skr-4 Skp1-related protein, Caenorhabditis elegans

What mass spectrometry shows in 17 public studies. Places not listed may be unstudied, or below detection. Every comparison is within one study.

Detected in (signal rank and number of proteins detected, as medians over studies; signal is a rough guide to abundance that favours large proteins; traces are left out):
• whole organism — #1400 of 4500 (5 studies, 1100 to 2300)
• dauer larva — #1300 of 3100 (1 study)
• whole body — #1900 of 4900 (4 studies, 1000 to 2500)
• young adult — #2300 of 5400 (1 study)
• gonad — #1700 of 2500 (1 study)
• whole animal — #3100 of 5000 (3 studies, 2300 to 3400)

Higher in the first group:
• soluble fraction of lysate from non-synchronized hsp-17 deletion Caenorhabditis elegans heated at 37 °C; added Hsp17 vs no added chaperone: 2.4x (n=4)
• soluble fraction of lysate from non-synchronized hsp-17 deletion Caenorhabditis elegans heated at 37 °C; added Sip1 vs no added chaperone: 3.8x (n=4)
• whole adult Caenorhabditis elegans npr-8 mutant worms; Pseudomonas aeruginosa PA14 infection vs E. coli OP50 in npr-8 mutant worms: 3.5x (n=5)

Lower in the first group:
• whole daf-2(e1370) mutant Caenorhabditis elegans larvae; L3 larvae (exiting dauer) vs dauer larvae: 9.3x (n=3)
• insoluble fraction of lysate from non-synchronized hsp-17 deletion Caenorhabditis elegans heated at 37 °C; added Sip1 vs no added chaperone: 2.9x (n=4)

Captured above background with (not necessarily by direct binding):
• streptavidin pull-downs of biotinylated proteins from whole Caenorhabditis elegans animals; DAF-16::TurboID pull-down vs control line pull-down, wild-type background: quantified only in DAF-16 wild type (n=3)
• streptavidin pull-downs from Caenorhabditis elegans worms; UFD-3 TurboID pull-down vs no TurboID control: 15x (n=3)

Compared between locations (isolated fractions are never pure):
• Caenorhabditis elegans; gonad vs intestine, single-worm tissue: 2.5x higher (n=6)

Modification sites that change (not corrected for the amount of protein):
• K8 ubiquitination (diGly remnant on lysine) (Q9U1Y9): whole day-5 adult Caenorhabditis elegans worms; rpn-6 RNAi vs empty-vector RNAi: 1.8x higher (n=3)